Proteome of wild-type Chlamydomonas reinhardtii cells grown photoautotrophically at high CO2 (rows 1–388 of 2718)

Wild-type Chlamydomonas reinhardtii cells were grown photoautotrophically under continuous light in medium bubbled with air enriched to 2% CO2, then harvested in exponential phase and their total protein extracted. At this CO2 level the alga's CO2-concentrating mechanism, which concentrates inorganic carbon around Rubisco in the pyrenoid, is largely switched off.

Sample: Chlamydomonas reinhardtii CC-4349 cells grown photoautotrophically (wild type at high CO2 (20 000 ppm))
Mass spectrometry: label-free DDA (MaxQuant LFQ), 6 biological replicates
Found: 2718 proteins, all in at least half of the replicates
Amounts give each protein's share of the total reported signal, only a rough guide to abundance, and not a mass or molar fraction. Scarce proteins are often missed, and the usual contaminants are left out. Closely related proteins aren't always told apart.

rank,gene_or_accession,description,share (ppm),seen_in
1,CreCp.g802313_4532.1.p,,27000,6/6
2,RBCS1,"Ribulose bisphosphate carboxylase small subunit, chloroplastic 1",21000,6/6
3,Cre01.g066917_4532.1.p,,15000,6/6
4,CHLRE_06g284250v5,"Chlorophyll a-b binding protein, chloroplastic",13000,6/6
5,GAPA,"Glyceraldehyde-3-phosphate dehydrogenase A, chloroplastic",13000,6/6
6,CreCp.g802331_4532.1.p,,13000,6/6
7,CHLRE_12g498600v5,"Elongation factor Tu, chloroplastic",10000,6/6
8,CHLRE_09g396213v5,Uncharacterized protein,9900,6/6
9,CreCp.g802332_4532.1.p,,9200,6/6
10,PSBP,"Oxygen-evolving enhancer protein 2, chloroplastic",8800,6/6
11,ALDCHL,"Fructose-bisphosphate aldolase 1, chloroplastic",8400,6/6
12,P54346,Histone H2B.3,8400,6/6
13,CreCp.g802314_4532.1.p,,8000,6/6
14,CreCp.g802329_4532.1.p,,8000,6/6
15,CreCp.g802294_4532.1.p,,7800,6/6
16,Cre06.g283050_4532.2.p,,7400,6/6
17,H4-I,Histone H4,7300,6/6
18,PSBQ,"Oxygen-evolving enhancer protein 3, chloroplastic",7200,6/6
19,CreCp.g802323_4532.1.p,,6900,6/6
20,CreCp.g802297_4532.1.p,,6900,6/6
21,psaD,"Photosystem I reaction center subunit II, chloroplastic",6800,6/6
22,Cre16.g673650_4532.1.p,,6400,6/6
23,CHLRE_13g567700v5,Histone H2A,6400,6/6
24,CreCp.g802282_4532.1.p,,6400,6/6
25,CHLRE_06g263250v5,Uncharacterized protein,5600,6/6
26,Cre06.g272650_4532.1.p,,5500,6/6
27,Cre04.g232104_4532.1.p,,5400,6/6
28,Cre03.g156900_4532.1.p,,5400,6/6
29,CHLRE_11g467770v5,Phosphoglycerate kinase,5300,6/6
30,CreCp.g802270_4532.1.p,,5300,6/6
31,PSAF,"Photosystem I reaction center subunit III, chloroplastic",5200,6/6
32,CHLRE_10g436550v5,Uncharacterized protein,5100,6/6
33,PSBR,"Photosystem II protein PSBR, chloroplastic",5000,4/6
34,CHLRE_12g520500v5,60S acidic ribosomal protein P0,4900,6/6
35,CHLRE_12g486300v5,"Photosystem I reaction center subunit XI, chloroplastic",4800,6/6
36,ch3-II,Histone H3 type 2,4800,6/6
37,TUBA1,Tubulin alpha-1 chain,4700,6/6
38,TUBB1,Tubulin beta-1/beta-2 chain,4700,6/6
39,Cre16.g687900_4532.3.p,,4600,6/6
40,CreCp.g802321_4532.1.p,,4200,6/6
41,PETE,"Plastocyanin, chloroplastic",4100,6/6
42,CreCp.g802312_4532.1.p,,3900,6/6
43,CreCp.g802263_4532.1.p,,3900,6/6
44,CHLRE_03g180750v5,5-methyltetrahydropteroyltriglutamate--homocysteine S-methyltransferase,3900,6/6
45,CHLRE_03g204250v5,Adenosylhomocysteinase,3900,6/6
46,CHLRE_09g397697v5,Large ribosomal subunit protein uL4 C-terminal domain-containing protein,3800,6/6
47,CHLRE_03g185550v5,"Sedoheptulose-1,7-bisphosphatase, chloroplastic",3800,6/6
48,CHLRE_12g516200v5,"Elongation factor Tu, chloroplastic",3700,6/6
49,PSAG,"Photosystem I reaction center subunit V, chloroplastic",3700,6/6
50,CHLRE_11g476750v5,"Ferredoxin--NADP reductase, chloroplastic",3700,6/6
51,Cre10.g425900_4532.4.p,,3600,6/6
52,CreCp.g802267_4532.1.p,,3600,6/6
53,PSAH,"Photosystem I reaction center subunit VI, chloroplastic",3300,6/6
54,CHLRE_17g701650v5,60S ribosomal protein L27,3300,6/6
55,CreCp.g802304_4532.1.p,,3300,6/6
56,Cre06.g278213_4532.6.p,,3200,6/6
57,Cre06.g257500_4532.3.p,,3100,6/6
58,CHLRE_12g528750v5,Uncharacterized protein,3000,6/6
59,CHLREDRAFT_168484,Small ribosomal subunit protein eS1,3000,6/6
60,CHLRE_14g630100v5,60S ribosomal protein L13,3000,6/6
61,CHLRE_09g392350v5,RRM domain-containing protein,2900,6/6
62,CHLRE_02g114600v5,Peroxiredoxin,2900,6/6
63,CHLRE_13g568900v5,Uncharacterized protein,2800,6/6
64,CHLRE_16g650550v5,Nucleoside diphosphate kinase,2800,6/6
65,CHLRE_06g278135v5,Ribosomal protein L21,2700,6/6
66,CHLRE_09g400650v5,40S ribosomal protein S6,2700,6/6
67,CHLRE_12g535851v5,Uncharacterized protein,2700,6/6
68,ABT,"ADP,ATP carrier protein",2700,6/6
69,CHLRE_08g358526v5,"ADP,ATP carrier protein",2600,6/6
70,CHLRE_06g272800v5,40S ribosomal protein S8,2600,6/6
71,RPS14,Small ribosomal subunit protein uS11,2600,6/6
72,Cre12.g548950_4532.1.p,,2600,6/6
73,CHLRE_12g532550v5,60S ribosomal protein L13a,2600,6/6
74,Cre06.g257601_4532.2.p,,2500,6/6
75,PRKA,"Phosphoribulokinase, chloroplastic",2500,6/6
76,CHLRE_17g701200v5,Large ribosomal subunit protein eL14 domain-containing protein,2500,6/6
77,CHLRE_12g528000v5,CBS domain-containing protein,2500,6/6
78,CHLRE_12g498250v5,Uncharacterized protein,2500,6/6
79,CHLRE_02g080200v5,transketolase,2500,6/6
80,CHLRE_12g530650v5,Glutamine synthetase,2500,6/6
81,CHLRE_16g680700v5,Uncharacterized protein,2500,5/6
82,GBLP,Small ribosomal subunit protein RACK1,2400,6/6
83,CHLRE_07g331900v5,Small ribosomal subunit protein uS15 N-terminal domain-containing protein,2400,6/6
84,CHLRE_04g211800v5,Uncharacterized protein,2400,6/6
85,Cre10.g452050_4532.4.p,,2400,6/6
86,Cre02.g116750_4532.6.p,,2300,6/6
87,Cre03.g194850_4532.1.p,,2300,6/6
88,CHLRE_13g573351v5,Small ribosomal subunit protein uS9c,2300,6/6
89,METM,S-adenosylmethionine synthase,2300,6/6
90,PETO,"Cytochrome b6-f complex subunit petO, chloroplastic",2300,6/6
91,CHLRE_06g290950v5,Small ribosomal subunit protein uS7 domain-containing protein,2300,6/6
92,CHLRE_09g391097v5,Large ribosomal subunit protein eL24-related N-terminal domain-containing protein,2200,6/6
93,CHLRE_06g308250v5,40S ribosomal protein S4,2200,6/6
94,CHLRE_16g682300v5,40S ribosomal protein S26,2200,6/6
95,CHLRE_02g143307v5,Clp ATPase C-terminal domain-containing protein,2200,6/6
96,P52908,14-3-3-like protein,2200,6/6
97,CHLRE_02g101350v5,Ribosomal protein,2200,6/6
98,CHLRE_06g273600v5,Uncharacterized protein,2200,6/6
99,CHLRE_08g359750v5,Uncharacterized protein,2200,6/6
100,CHLRE_06g250100v5,Uncharacterized protein,2200,6/6
101,CHLRE_02g102250v5,40S ribosomal protein S3,2100,6/6
102,CHLRE_01g039250v5,Small ribosomal subunit protein uS5,2100,6/6
103,CHLRE_03g158900v5,Dihydrolipoamide acetyltransferase component of pyruvate dehydrogenase complex,2100,6/6
104,CHLREDRAFT_126059,Small ribosomal subunit protein uS2,2100,6/6
105,ATPC,"ATP synthase gamma chain, chloroplastic",2100,6/6
106,CHLRE_01g011000v5,Uncharacterized protein,2000,6/6
107,Cre04.g229300_4532.2.p,,2000,6/6
108,CHLRE_06g272950v5,Uncharacterized protein,2000,6/6
109,CHLRE_10g420750v5,Ribosomal protein eL8/eL30/eS12/Gadd45 domain-containing protein,2000,6/6
110,CHLRE_06g298650v5,RNA helicase,2000,6/6
111,Cre01.g032300_4532.5.p,,2000,6/6
112,CHLRE_09g396400v5,Bi-ubiquitin,2000,6/6
113,CHLRE_12g537800v5,60S ribosomal protein L7,2000,6/6
114,CHLRE_07g339150v5,Uncharacterized protein,1900,6/6
115,CHLRE_12g529651v5,60S ribosomal protein L7a,1900,6/6
116,CHLRE_12g513200v5,phosphopyruvate hydratase,1900,6/6
117,THI1,"Thiamine thiazole synthase, chloroplastic",1800,6/6
118,CHLRE_10g434750v5,Acetohydroxy-acid reductoisomerase,1800,6/6
119,CHLRE_12g511900v5,Ribulose-phosphate 3-epimerase,1800,6/6
120,CHLRE_12g483950v5,Malate dehydrogenase,1800,6/6
121,Cre11.g467573_4532.1.p,,1700,6/6
122,ATP2,"ATP synthase subunit beta, mitochondrial",1700,6/6
123,CHLRE_02g081050v5,Flagellar associated protein,1700,6/6
124,CHLRE_13g604650v5,Peptidase M24 domain-containing protein,1700,6/6
125,CHLRE_05g234637v5,Uncharacterized protein,1700,6/6
126,CHLRE_06g294950v5,Uncharacterized protein,1700,6/6
127,CHLRE_07g344950v5,"Chlorophyll a-b binding protein, chloroplastic",1700,6/6
128,CHLRE_10g417700v5,Uncharacterized protein,1700,6/6
129,CHLRE_02g115200v5,Large ribosomal subunit protein uL15/eL18 domain-containing protein,1700,6/6
130,CHLRE_08g372100v5,Uncharacterized protein,1700,6/6
131,CHLRE_12g494050v5,Large ribosomal subunit protein uL6 alpha-beta domain-containing protein,1700,6/6
132,CreCp.g802280_4532.1.p,,1600,6/6
133,CHLRE_11g478800v5,Uncharacterized protein,1600,6/6
134,CHLRE_01g047750v5,60S ribosomal protein L18a,1600,6/6
135,CHLRE_02g075700v5,Ribosomal protein L19,1600,6/6
136,petC,"Cytochrome b6-f complex iron-sulfur subunit, chloroplastic",1600,6/6
137,CHLRE_01g013700v5,Uncharacterized protein,1600,6/6
138,Cre02.g082500_4532.3.p,,1600,6/6
139,CHLRE_01g050950v5,"Geranylgeranyl diphosphate reductase, chloroplastic",1600,6/6
140,Cre10.g436050_4532.1.p,,1600,6/6
141,CHLRE_03g199535v5,Low molecular mass early light-induced protein,1600,6/6
142,CHLRE_09g393358v5,Hyaluronan/mRNA-binding protein domain-containing protein,1600,6/6
143,ATPD,"ATP synthase delta chain, chloroplastic",1600,6/6
144,CHLRE_14g617900v5,Uncharacterized protein,1600,5/6
145,CHLRE_08g360900v5,Uncharacterized protein,1600,6/6
146,Cre14.g801627_4532.3.p,,1600,6/6
147,CHLRE_09g388200v5,Uncharacterized protein,1600,6/6
148,CHLRE_12g508750v5,"Chlorophyll a-b binding protein, chloroplastic",1500,6/6
149,CreCp.g802318_4532.1.p,,1500,6/6
150,PSAK,"Photosystem I reaction center subunit psaK, chloroplastic",1500,4/6
151,CHLRE_11g467578v5,Ribosomal eL28/Mak16 domain-containing protein,1500,6/6
152,CHLRE_06g282500v5,Large ribosomal subunit protein uL23c,1500,6/6
153,CHLRE_08g382500v5,40S ribosomal protein S25,1500,6/6
154,Cre10.g452800_4532.1.p,,1500,6/6
155,CHLRE_05g233050v5,Uncharacterized protein,1500,6/6
156,CHLRE_03g187450v5,ribose-5-phosphate isomerase,1500,6/6
157,CHLRE_12g495951v5,Peptidyl-prolyl cis-trans isomerase,1400,6/6
158,CHLRE_09g411100v5,Plectin/eS10 N-terminal domain-containing protein,1400,6/6
159,CHLRE_02g106600v5,Small ribosomal subunit protein eS19,1400,6/6
160,CHLRE_14g616100v5,FK506-binding protein,1400,6/6
161,CHLRE_06g289550v5,Uncharacterized protein,1400,6/6
162,P53498,Actin,1400,6/6
163,CHLRE_08g359350v5,Biotin carboxylase,1400,6/6
164,CHLRE_12g498900v5,40S ribosomal protein S7,1400,6/6
165,CHLRE_06g306300v5,Mg-protoporphyrin IX chelatase,1400,6/6
166,CHLRE_06g261450v5,Uncharacterized protein,1300,6/6
167,CHLRE_07g349200v5,Uncharacterized protein,1300,6/6
168,CHLRE_01g062172v5,Histone H2B,1300,6/6
169,CHLRE_10g456200v5,40S ribosomal protein S24,1300,6/6
170,CHLRE_17g734200v5,Aminotransferase class I/classII large domain-containing protein,1200,6/6
171,CHLRE_12g484050v5,60S ribosomal protein L36,1200,6/6
172,CHLRE_17g713200v5,Uncharacterized protein,1200,6/6
173,CHLRE_01g040000v5,Uncharacterized protein,1200,6/6
174,CHLRE_09g389689v5,aspartate-semialdehyde dehydrogenase,1200,6/6
175,Cre13.g565800_4532.1.p,,1200,6/6
176,ppa1,"Soluble inorganic pyrophosphatase 1, chloroplastic",1200,6/6
177,CHLRE_11g467723v5,3-oxoacyl-[acyl-carrier-protein] synthase,1200,6/6
178,CHLRE_12g510450v5,40S ribosomal protein S28,1200,6/6
179,Cre02.g088200_4532.2.p,,1200,6/6
180,CHLRE_12g510650v5,fructose-bisphosphatase,1200,6/6
181,CHLRE_13g577100v5,Acyl carrier protein,1200,6/6
182,CHLRE_07g357850v5,Large ribosomal subunit protein eL22,1200,6/6
183,CHLRE_17g720050v5,AAA+ ATPase domain-containing protein,1200,6/6
184,CHLRE_14g621650v5,Malonyl-CoA:ACP transacylase (MAT) domain-containing protein,1100,6/6
185,CHLRE_01g002300v5,Peptidyl-prolyl cis-trans isomerase,1100,6/6
186,CHLRE_10g459250v5,Uncharacterized protein,1100,6/6
187,CHLRE_16g663900v5,"Porphobilinogen deaminase, chloroplastic",1100,6/6
188,CHLRE_02g142687v5,ADP-ribosylation factor,1100,6/6
189,CHLRE_16g661350v5,Rubisco LSMT substrate-binding domain-containing protein,1100,6/6
190,CHLRE_12g512600v5,Large ribosomal subunit protein uL15/eL18 domain-containing protein,1100,6/6
191,CHLRE_04g231222v5,SRCR domain-containing protein,1100,6/6
192,CHLRE_02g097400v5,Eukaryotic translation initiation factor 5A,1100,6/6
193,CHLRE_10g433950v5,Cyanobacterial aminoacyl-tRNA synthetase CAAD domain-containing protein,1100,6/6
194,CHLRE_01g042750v5,"Aconitate hydratase, mitochondrial",1100,6/6
195,Cre01.g029300_4532.1.p,,1000,6/6
196,CHLRE_03g172000v5,3-oxoacyl-[acyl-carrier-protein] reductase,1000,6/6
197,CHLRE_16g691450v5,Uncharacterized protein,1000,6/6
198,CHLRE_03g182150v5,TPM domain-containing protein,1000,6/6
199,CHLRE_14g630847v5,Uncharacterized protein,1000,6/6
200,PURA,"Adenylosuccinate synthetase, chloroplastic",1000,6/6
201,CHLRE_06g278185v5,UDP-glucose 6-dehydrogenase,1000,6/6
202,CHLRE_06g285401v5,Uncharacterized protein,1000,6/6
203,CHLRE_12g514500v5,Small ribosomal subunit protein uS17 N-terminal domain-containing protein,990,6/6
204,CHLRE_12g512300v5,Lipoxygenase,980,6/6
205,CHLRE_01g002500v5,Uncharacterized protein,980,6/6
206,CHLRE_01g045550v5,Sugar phosphate transporter domain-containing protein,980,6/6
207,CHLRE_12g489153v5,60S ribosomal protein L31,980,6/6
208,CHLRE_01g016514v5,Dihydrolipoyl dehydrogenase,970,6/6
209,CHLRE_06g269050v5,NAD(P)-binding domain-containing protein,960,6/6
210,CHLRE_16g672650v5,Mitochondrial substrate carrier protein,950,6/6
211,CHLRE_14g621450v5,Large ribosomal subunit protein uL18 C-terminal eukaryotes domain-containing protein,950,6/6
212,CHLRE_01g027000v5,Uncharacterized protein,950,6/6
213,CHLRE_15g636800v5,Glutathione S-transferase,940,6/6
214,Cre11.g801318_4532.1.p,,920,5/6
215,CHLRE_09g394436v5,H(+)-exporting diphosphatase,920,6/6
216,CHLRE_07g342250v5,Prefoldin subunit 2,910,6/6
217,CHLRE_02g088900v5,Ribosomal protein,900,6/6
218,CHLRE_12g485800v5,AAA+ ATPase domain-containing protein,890,6/6
219,CHLRE_06g293950v5,Serine hydroxymethyltransferase,890,6/6
220,CHLRE_16g675550v5,peptidylprolyl isomerase,880,6/6
221,CHLRE_12g504200v5,Uncharacterized protein,870,6/6
222,CHLRE_05g243800v5,Uncharacterized protein,870,6/6
223,CHLRE_09g386758v5,Acetolactate synthase,870,6/6
224,CHLRE_17g700750v5,GPR1/FUN34/yaaH family protein,860,6/6
225,Cre09.g410700_4532.3.p,,850,6/6
226,CHLRE_04g222700v5,Elongation factor 3,850,6/6
227,CHLRE_09g386750v5,Histidine kinase/HSP90-like ATPase domain-containing protein,850,6/6
228,Q9STD3,Calreticulin,850,6/6
229,CHLRE_12g517150v5,Uncharacterized protein,840,6/6
230,Cre06.g309100_4532.1.p,,840,6/6
231,GSA,"Glutamate-1-semialdehyde 2,1-aminomutase, chloroplastic",840,6/6
232,PSAE,"Photosystem I reaction center subunit IV, chloroplastic",830,6/6
233,CHLRE_10g461050v5,H(+)-transporting two-sector ATPase,830,6/6
234,CHLRE_12g504550v5,Histone H2B,830,6/6
235,CHLRE_16g695050v5,Uncharacterized protein,820,6/6
236,CHLRE_03g206600v5,dihydroxy-acid dehydratase,820,6/6
237,CHLRE_12g529400v5,40S ribosomal protein S27,810,6/6
238,Cre06.g275900_4532.1.p,,810,5/6
239,CHLRE_07g325736v5,Plastid lipid-associated protein/fibrillin conserved domain-containing protein,810,6/6
240,CHLRE_17g719000v5,RNA helicase,810,6/6
241,PETF,"Ferredoxin, chloroplastic",800,6/6
242,CHLRE_03g198850v5,PsbP C-terminal domain-containing protein,790,6/6
243,PORA,"Protochlorophyllide reductase, chloroplastic",790,6/6
244,CHLRE_48g761197v5,Large ribosomal subunit protein uL3c,790,6/6
245,CHLRE_02g076250v5,"Elongation factor G, chloroplastic",780,6/6
246,CHLRE_02g081250v5,Uncharacterized protein,780,6/6
247,Cre01.g049500_4532.1.p,,780,6/6
248,CHLRE_07g338050v5,Uncharacterized protein,780,6/6
249,CHLRE_02g142186v5,Uncharacterized protein,770,3/6
250,CHLRE_03g189800v5,peptidylprolyl isomerase,770,6/6
251,CHLRE_07g325734v5,Nucleoside diphosphate kinase,770,6/6
252,CreCp.g802264_4532.1.p,,770,6/6
253,CHLRE_15g635600v5,NAC-A/B domain-containing protein,770,6/6
254,CHLRE_03g203850v5,sulfate adenylyltransferase,760,6/6
255,CHLRE_03g191050v5,GTP-binding nuclear protein,760,6/6
256,CreCp.g802327_4532.1.p,,750,6/6
257,CHLRE_02g083950v5,"30S ribosomal protein 3, chloroplastic",740,6/6
258,CHLRE_02g076350v5,Vacuolar proton pump subunit B,740,6/6
259,CHLRE_01g039300v5,Polyadenylate-binding protein,740,6/6
260,CHLRE_07g353450v5,Acetyl-coenzyme A synthetase,730,6/6
261,CHLRE_16g659950v5,Uncharacterized protein,730,6/6
262,CHLRE_12g497300v5,Rhodanese domain-containing protein,730,6/6
263,CHLRE_02g093650v5,Uncharacterized protein,730,6/6
264,CHLRE_07g344400v5,Phosphoglycerate dehydrogenase,730,6/6
265,CHLRE_02g113200v5,Glutamine synthetase,730,6/6
266,CHLRE_09g416150v5,Mitochondrial NADH:ubiquinone oxidoreductase 19 kDa subunit,730,6/6
267,CHLRE_08g358562v5,"20 kDa chaperonin, chloroplastic",720,6/6
268,CHLRE_03g194200v5,pyruvate dehydrogenase (acetyl-transferring),710,6/6
269,CHLRE_02g099850v5,Pyruvate dehydrogenase E1 component subunit alpha,700,6/6
270,ATPF2,"ATP synthase subunit b', chloroplastic",700,6/6
271,CHLRE_12g519100v5,acetyl-CoA carboxytransferase,700,6/6
272,CHLRE_15g635850v5,F-ATPase gamma subunit,700,6/6
273,Cre06.g272900_4532.1.p,,700,6/6
274,CHLRE_07g340350v5,Uncharacterized protein,690,6/6
275,CHLRE_07g331550v5,Phosphoserine aminotransferase,690,6/6
276,CHLRE_04g214503v5,40S ribosomal protein S12,680,6/6
277,CHLRE_14g612450v5,Large ribosomal subunit protein uL15/eL18 domain-containing protein,680,6/6
278,CHLRE_15g643550v5,pyridoxal 5'-phosphate synthase (glutamine hydrolyzing),670,6/6
279,CHLRE_09g416050v5,argininosuccinate synthase,670,6/6
280,CHLRE_13g562850v5,Uncharacterized protein,670,6/6
281,Cre12.g483700_4532.1.p,,670,6/6
282,CHLRE_02g143050v5,Uncharacterized protein,660,6/6
283,CHLRE_02g091050v5,Delta-aminolevulinic acid dehydratase,660,6/6
284,CHLRE_02g080700v5,Uncharacterized protein,660,6/6
285,CHLRE_06g275100v5,RRM domain-containing protein,660,6/6
286,CHLRE_12g556050v5,Large ribosomal subunit protein bL9c,660,6/6
287,CHLRE_06g250800v5,WW domain-containing protein,650,6/6
288,CHLRE_06g300700v5,NAD(P)-binding domain-containing protein,640,6/6
289,CHLRE_05g233800v5,Glycine--tRNA ligase,630,6/6
290,CHLRE_12g523850v5,mitochondrial processing peptidase,630,6/6
291,CHLRE_03g172300v5,CR057 protein,630,6/6
292,CHLRE_05g237450v5,Sigma 54 modulation/S30EA ribosomal protein C-terminal domain-containing protein,630,6/6
293,CHLRE_02g147900v5,Pyruvate kinase,620,6/6
294,CreCp.g802307_4532.1.p,,620,5/6
295,CHLRE_12g494850v5,adenylate kinase,620,6/6
296,CHLRE_16g685550v5,Cysteine synthase,620,6/6
297,Cre10.g435800_4532.1.p,,620,6/6
298,CHLRE_12g552200v5,"Alpha-1,4 glucan phosphorylase",620,6/6
299,CHLRE_03g175400v5,Glucose-6-phosphate isomerase,610,6/6
300,Cre07.g336950_4532.2.p,,610,6/6
301,CHLRE_16g690431v5,FAD-binding domain-containing protein,610,6/6
302,Cre09.g387171_4532.1.p,,590,6/6
303,CHLRE_12g533550v5,Pyruvate kinase,590,6/6
304,SODA,"Superoxide dismutase [Mn], mitochondrial",590,6/6
305,CHLRE_17g734500v5,Uncharacterized protein,580,6/6
306,PETs,"Polyprotein of EF-Ts, chloroplastic",580,6/6
307,CHLRE_06g257450v5,V-type proton ATPase proteolipid subunit,580,5/6
308,CHLRE_01g061077v5,Uncharacterized protein,580,6/6
309,CHLRE_09g392867v5,Uncharacterized protein,580,6/6
310,CHLRE_16g651550v5,Uncharacterized protein,580,6/6
311,CHLRE_16g695100v5,Acyl-CoA oxidase,570,6/6
312,CHLRE_12g509050v5,PsbP C-terminal domain-containing protein,570,6/6
313,CHLRE_11g468750v5,DUF1499 domain-containing protein,570,6/6
314,CreCp.g802288_4532.1.p,,570,6/6
315,CHLRE_12g509750v5,Uncharacterized protein,570,6/6
316,CHLRE_12g510400v5,Uncharacterized protein,570,6/6
317,CreCp.g802303_4532.1.p,,560,6/6
318,CHLRE_16g682750v5,Uncharacterized protein,560,5/6
319,CHLRE_10g451900v5,threonine synthase,560,6/6
320,CHLRE_13g581600v5,Uncharacterized protein,560,6/6
321,CHLRE_03g152150v5,C2H2-type domain-containing protein,560,6/6
322,CHLRE_01g034400v5,6-phosphogluconolactonase,550,6/6
323,CHLRE_17g727300v5,NADH:flavin oxidoreductase/NADH oxidase N-terminal domain-containing protein,550,6/6
324,CHLRE_06g272050v5,"phosphoglycerate mutase (2,3-diphosphoglycerate-independent)",540,6/6
325,CHLRE_12g500500v5,Methyltransferase,540,6/6
326,CreCp.g802287_4532.1.p,,540,6/6
327,CHLRE_13g566650v5,Long-chain-fatty-acid--CoA ligase,540,6/6
328,CHLRE_03g204601v5,Adenosine kinase,530,6/6
329,CHLRE_11g479500v5,Large ribosomal subunit protein uL4c,530,6/6
330,CHLRE_06g294650v5,alanine--glyoxylate transaminase,530,6/6
331,CHLRE_06g265800v5,Large ribosomal subunit protein bL28c,530,6/6
332,Cre06.g307500_4532.1.p,,530,6/6
333,CreCp.g802274_4532.1.p,,520,6/6
334,CHLRE_02g077300v5,rRNA 2'-O-methyltransferase fibrillarin,520,6/6
335,CHLRE_13g591200v5,Histone H2B,520,6/6
336,CHLRE_17g707900v5,Uncharacterized protein,520,6/6
337,CreCp.g802269_4532.1.p,,520,6/6
338,CHLRE_05g241950v5,Uncharacterized protein,520,6/6
339,Cre09.g396300_4532.1.p,,520,6/6
340,CHLRE_09g387726v5,Aspartate aminotransferase,520,6/6
341,CHLRE_02g108850v5,Large ribosomal subunit protein bL17c,520,6/6
342,CHLRE_17g741450v5,Uncharacterized protein,520,6/6
343,CHLRE_10g456050v5,NAD(P)H dehydrogenase (quinone),510,6/6
344,CreCp.g802278_4532.1.p,,510,6/6
345,CreCp.g802279_4532.1.p,,510,6/6
346,CHLRE_13g581650v5,Uncharacterized protein,510,6/6
347,CHLRE_11g467700v5,Uroporphyrinogen decarboxylase,510,6/6
348,CHLRE_17g714050v5,Histone H2B,510,6/6
349,CHLRE_03g169400v5,UDP-glucuronate decarboxylase,510,6/6
350,CHLRE_13g586300v5,peptidylprolyl isomerase,510,6/6
351,CHLRE_16g691000v5,Elongation factor P,500,6/6
352,CHLRE_18g749847v5,Dihydrolipoyl dehydrogenase,500,6/6
353,CHLRE_06g278210v5,"phosphoglucomutase (alpha-D-glucose-1,6-bisphosphate-dependent)",500,6/6
354,CHLRE_10g433600v5,methylenetetrahydrofolate reductase (NADH),500,6/6
355,Cre02.g085450_4532.1.p,,500,6/6
356,Cre16.g801914_4532.1.p,,500,6/6
357,CHLRE_03g164000v5,Uncharacterized protein,500,6/6
358,CHLRE_10g452450v5,Uncharacterized protein,500,6/6
359,CHLRE_06g256250v5,Maintenance of Photosystem II under High light 2 C-terminal domain-containing protein,500,6/6
360,CHLRE_12g490350v5,"4-hydroxy-3-methylbut-2-en-1-yl diphosphate synthase (ferredoxin), chloroplastic",490,6/6
361,CHLRE_07g325400v5,3-isopropylmalate dehydrogenase,490,6/6
362,CHLRE_12g557600v5,adenylate kinase,480,6/6
363,CHLRE_02g091100v5,Ribosomal protein L15,480,6/6
364,CHLRE_12g484000v5,CoA carboxyltransferase N-terminal domain-containing protein,480,6/6
365,CHLRE_11g477950v5,ADP-ribosylglycohydrolase,480,6/6
366,CHLRE_13g588100v5,Peptidyl-prolyl cis-trans isomerase,480,6/6
367,CHLRE_09g415550v5,Uncharacterized protein,480,6/6
368,CHLRE_02g143250v5,Isopropylmalate dehydrogenase-like domain-containing protein,480,6/6
369,CHLRE_09g416350v5,Uncharacterized protein,480,6/6
370,CHLRE_12g498550v5,Magnesium-protoporphyrin IX methyltransferase C-terminal domain-containing protein,480,6/6
371,CHLRE_10g427700v5,RNA helicase,460,6/6
372,CHLRE_07g340200v5,Uncharacterized protein,460,6/6
373,CHLRE_12g494750v5,Uncharacterized protein,460,6/6
374,Cre09.g394750_4532.2.p,,460,6/6
375,CHLRE_16g680000v5,Uncharacterized protein,460,6/6
376,CHLRE_03g171350v5,Translocon Sec61/SecY plug domain-containing protein,450,6/6
377,CHLRE_19g750547v5,NADH:ubiquinone reductase (non-electrogenic),450,6/6
378,CHLRE_07g325746v5,60S ribosomal protein L38,450,6/6
379,CHLRE_11g481126v5,Oxidoreductase FAD/NAD(P)-binding domain-containing protein,450,6/6
380,CreCp.g802277_4532.1.p,,450,6/6
381,CHLRE_12g525200v5,Nucleolar protein 56,450,6/6
382,CHLRE_05g245900v5,Branched-chain-amino-acid aminotransferase,450,6/6
383,CHLRE_17g705000v5,Uncharacterized protein,450,6/6
384,CHLRE_01g052100v5,Large ribosomal subunit protein uL18c,450,6/6
385,CHLRE_02g097900v5,Aspartate aminotransferase,440,6/6
386,CHLRE_03g146187v5,"Probable N-acetyl-gamma-glutamyl-phosphate reductase, chloroplastic",440,6/6
387,CreCp.g802310_4532.1.p,,440,6/6
388,CHLRE_01g033550v5,protein disulfide-isomerase,440,6/6

Many of the most abundant proteins are chloroplast components: the Rubisco small subunit, several chloroplast-genome-encoded proteins, light-harvesting chlorophyll a/b binding protein, oxygen-evolving enhancer proteins and photosystem I subunits. Calvin-Benson cycle enzymes such as chloroplast GAPDH, aldolase, phosphoglycerate kinase and sedoheptulose-1,7-bisphosphatase also rank high. Core histones and tubulins sit among them as well.